# Rattus norvegicus Inpp5j Phosphatidylinositol 4,5-bisphosphate 5-phosphatase A

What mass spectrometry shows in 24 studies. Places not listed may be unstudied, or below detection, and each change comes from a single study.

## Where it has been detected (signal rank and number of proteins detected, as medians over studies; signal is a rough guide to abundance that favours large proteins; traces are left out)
spinal cord: #540 of 6200 (3 studies, 490 to 2600)
frontal cortex: #1200 of 6700 (1 study)
cerebellum molecular layer: #1100 of 5100 (1 study)
cerebellar white matter: #1400 of 4900 (1 study)
hippocampus: #2400 of 5600 (5 studies, 1700 to 3700)
brain: #2000 of 3700 (4 studies, 1100 to 3200)
lateral septum: #2500 of 3800 (1 study)
trigeminal ganglion: #3100 of 4800 (1 study)
INS-1E cells: #4700 of 10000 (1 study)
left atrium: #3500 of 5600 (1 study)
heart: #3800 of 6500 (2 studies, 3800 to 3900)
cardiomyocytes: #3700 of 5500 (1 study)
right atrium: #3900 of 5700 (1 study)

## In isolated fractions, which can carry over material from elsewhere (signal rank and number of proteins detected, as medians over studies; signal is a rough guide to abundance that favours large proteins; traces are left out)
frontal cortex, synaptosomes: #1300 of 6700 (1 study)

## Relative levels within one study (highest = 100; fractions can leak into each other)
brain 100, kidney 16, liver 15
fractions of INS-1E cells: cytoplasm 100, whole 36, membranes 9, nucleus 8

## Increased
doxorubicin vs saline, in hearts of young Sprague-Dawley rats, males and females pooled: 3.1x (n=6)

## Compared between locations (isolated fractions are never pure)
synaptic vesicle fraction vs synaptosome fraction, in Rattus norvegicus brain: 9.2x higher (n=3)
cytoplasm vs total lysate, in Rattus norvegicus INS-1E cells: 2.2x higher (n=3)
membrane fraction vs total lysate, in Rattus norvegicus INS-1E cells: 5.1x lower (n=3)
nucleus vs total lysate, in Rattus norvegicus INS-1E cells: 4.9x lower (n=3)
liver vs brain, in Rattus norvegicus: 6.9x lower (n=8, technical repeats)

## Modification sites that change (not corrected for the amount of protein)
S320 phosphorylation (Q9JMC1): tacrolimus vs DMSO/PEG vehicle, in kidney of Wistar rats: 2x higher (n=5)